Adenylyl-sulfate kinase (met14), Schizosaccharomyces pombe [Q9P7G9]

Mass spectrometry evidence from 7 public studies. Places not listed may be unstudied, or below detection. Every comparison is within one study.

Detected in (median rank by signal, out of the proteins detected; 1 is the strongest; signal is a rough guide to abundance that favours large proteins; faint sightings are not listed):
cultured cells  no. 380 of 1800 (4 studies, 220 to 570)

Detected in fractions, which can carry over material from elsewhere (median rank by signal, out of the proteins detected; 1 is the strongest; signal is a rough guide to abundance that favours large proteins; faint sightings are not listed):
cultured cells, culture medium  no. 350 of 2800 (1 study)

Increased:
culture medium of Schizosaccharomyces pombe cells grown in defined synthetic medium for 12 h; phosphate starvation for 12 h vs phosphate-replete medium: 3.1x (n=3)

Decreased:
fission yeast p41-nmt1:slp1 cells grown in EMM; thiamine (5 h, slp1 repression) vs 0 h: 1.6x (n=4)
fission yeast p41-nmt1:slp1 cells grown in EMM; thiamine (6 h, slp1 repression) vs 0 h: 1.8x (n=4)
Schizosaccharomyces pombe whole-cell lysates; phosphate-free medium for 4 h vs before starvation: 1.4x
Schizosaccharomyces pombe whole-cell lysates; phosphate-free medium for 8 h vs before starvation: 1.8x
Schizosaccharomyces pombe whole-cell lysates; phosphate-free medium for 12 h vs before starvation: 2.1x
Schizosaccharomyces pombe whole-cell lysates; phosphate-free medium for 24 h vs before starvation: 2.5x

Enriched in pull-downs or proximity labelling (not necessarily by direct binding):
anti-GFP pull-downs from fission yeast cells; Hap2-GFP pull-down vs untagged control: quantified only in Hap2-GFP bait (n=3)